**TRIM25-R54P versus wild-type TRIM25 co-immunoprecipitates from human 293T cells 32 h after Sindbis virus infection**

The R54P mutation in the RING domain of the E3 ligase TRIM25 nearly eliminates its ubiquitination activity. Here, co-immunoprecipitates of this mutant and of the active wild-type enzyme are compared directly. Both were induced with doxycycline in a TRIM25-knockout 293T background, and the cells were infected with Sindbis virus for 32 hours.

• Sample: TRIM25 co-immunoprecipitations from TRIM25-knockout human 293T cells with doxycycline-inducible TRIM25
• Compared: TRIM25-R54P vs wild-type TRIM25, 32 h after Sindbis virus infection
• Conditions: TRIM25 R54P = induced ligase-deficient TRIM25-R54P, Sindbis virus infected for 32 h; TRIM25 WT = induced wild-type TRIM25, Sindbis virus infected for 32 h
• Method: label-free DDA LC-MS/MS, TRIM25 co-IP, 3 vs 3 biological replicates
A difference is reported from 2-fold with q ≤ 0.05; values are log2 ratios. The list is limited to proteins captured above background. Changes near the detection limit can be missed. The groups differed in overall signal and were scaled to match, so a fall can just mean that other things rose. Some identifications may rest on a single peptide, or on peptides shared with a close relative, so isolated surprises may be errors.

Of 654 proteins tested, 18 were higher and 5 lower in “TRIM25 R54P” than in “TRIM25 WT”.

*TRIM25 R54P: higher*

| gene name | accession | log2 ratio | q |
| --- | --- | --- | --- |
| RBM28 | Q9NW13 | +4.8 | 0.003 |
| CSDE1 | O75534 | +4.5 | 0.002 |
| ZC3HAV1 | Q7Z2W4 | +3.9 | 0.003 |
| DNAJA2 | O60884 | +3.6 | 0.003 |
| STRAP | Q9Y3F4 | +3.4 | 0.008 |
| IGF2BP1 | Q9NZI8 | +3.3 | 0.002 |
| DNAJA1 | P31689 | +3.3 | 0.01 |
| CDKN2A | P42771 | +3.2 | 0.02 |
| RPLP0 | P05388 | +3.0 | 0.003 |
| NKRF | O15226 | +2.6 | 0.02 |
| PTGES3 | Q15185 | +2.5 | 0.01 |
| RPL31 | P62899 | +2.4 | 0.01 |
| U2AF2 | P26368 | +2.3 | 0.02 |
| NOP2 | P46087 | +2.3 | 0.02 |
| RPL10A | P62906 | +2.2 | 0.05 |
| RPL8 | P62917 | +2.1 | 0.05 |
| RPS3A | P61247 | +1.7 | 0.02 |
| RPLP2 | P05387 | +1.6 | 0.03 |

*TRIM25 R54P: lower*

| gene | protein id | log2 ratio | q |
| --- | --- | --- | --- |
| G3BP2 | Q9UN86 | -5.1 | 0.0002 |
| MRPL3 | P09001 | -4.1 | 0.002 |
| ZNF593 | O00488 | -2.5 | 0.05 |
| UPF1 | Q92900 | -2.3 | 0.03 |
| ZCCHC3 | Q9NUD5 | -2.2 | 0.02 |

With the ligase-deficient mutant, RBM28, CSDE1, ZAP (ZC3HAV1) and the DNAJA chaperones are recovered at higher levels. G3BP2, UPF1, ZCCHC3 and ZNF593 are instead recovered more with the active enzyme at this time point. The trapping effect of R54P therefore does not apply to every TRIM25 partner.